## CG4769, Cytochrome c1, isoform A, Drosophila melanogaster [Q9VRL0]

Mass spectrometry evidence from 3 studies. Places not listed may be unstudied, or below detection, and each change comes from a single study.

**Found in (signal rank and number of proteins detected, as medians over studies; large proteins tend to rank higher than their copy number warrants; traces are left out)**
* whole body — rank 150 of 3100 (1 study)
* female reproductive tract — rank 240 of 1700 (1 study)
* male accessory gland — rank 310 of 1500 (1 study)

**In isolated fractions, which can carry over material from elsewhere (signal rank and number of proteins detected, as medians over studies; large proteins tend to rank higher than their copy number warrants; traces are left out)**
* S2 cells, lipid droplets — rank 370 of 4100 (1 study)